## ZEAMMB73_Zm00001d008210 Germin-like protein in Zea mays

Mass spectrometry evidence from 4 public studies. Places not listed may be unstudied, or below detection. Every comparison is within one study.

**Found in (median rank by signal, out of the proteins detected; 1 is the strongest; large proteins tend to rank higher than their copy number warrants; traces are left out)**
root: #380 of 980 (2 studies, 370 to 400)
leaf: #710 of 1600 (2 studies, 680 to 740)
callus: #790 of 1400 (1 study)